## SHY1, Cytochrome oxidase assembly protein SHY1, Saccharomyces cerevisiae

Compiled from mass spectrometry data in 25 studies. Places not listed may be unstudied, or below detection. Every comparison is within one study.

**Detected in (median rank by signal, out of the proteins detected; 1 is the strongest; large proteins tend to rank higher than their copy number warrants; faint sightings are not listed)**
cultured cells	rank 2000 of 3900 (17 studies, middle half 1700 to 2500)

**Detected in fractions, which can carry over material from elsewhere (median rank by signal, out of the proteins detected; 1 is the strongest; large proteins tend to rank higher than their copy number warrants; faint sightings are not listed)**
cultured cells, mitochondria	rank 370 of 2100 (4 studies, 280 to 940)
cultured cells, crude membranes	rank 850 of 3500 (1 study)

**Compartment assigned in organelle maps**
mitochondrion	yeast cells

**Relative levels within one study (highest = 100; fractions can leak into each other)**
fractions of cultured cells: crude membranes 100, carbonate-washed membranes 66, ER membranes, Rtn1 immunoisolation 58, whole 45
fractions of cultured cells: 3,000 g pellet 100, 1,000 g pellet 78, 6,000 g pellet 31

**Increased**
tunicamycin (4 h) vs untreated [wild-type Saccharomyces cerevisiae cells grown in SCD medium]: 2.5x (n=4)
rpn4 deletion vs wild type, both untreated [wild-type Saccharomyces cerevisiae cells grown in SCD medium]: 2.5x (n=4)
2 h glycerol at 37°C vs glucose, wild type [Saccharomyces cerevisiae BY4741 cells]: 1.5x (n=4)
ethanol vs glucose as carbon source, wild type [Saccharomyces cerevisiae cells]: 2.3x (n=4)
oleate vs glucose as carbon source [whole cells of Saccharomyces cerevisiae strain BY4741]: 1.7x (n=4)

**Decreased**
nitrogen limitation (C/N 30) vs carbon limitation [Saccharomyces cerevisiae chemostat cultures at dilution rate 0.2 per hour]: 1.7x (n=2)
nitrogen limitation (C/N 50) vs carbon limitation [Saccharomyces cerevisiae chemostat cultures at dilution rate 0.2 per hour]: 2.3x (n=2)
nitrogen limitation (C/N 115) vs carbon limitation [Saccharomyces cerevisiae chemostat cultures at dilution rate 0.2 per hour]: 2.4x (n=2)
2 h recovery vs YPE growth, wild type [Saccharomyces cerevisiae cells]: 1.9x (n=3)
10 h vs 0 h in sporulation medium [diploid SK1 budding yeast cells]: 2x (n=3)

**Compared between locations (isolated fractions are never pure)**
Elo3-isolated ER membranes vs whole cell lysate [Saccharomyces cerevisiae cells expressing Elo3 bait grown in SCD complete medium]: 5.4x higher (n=3)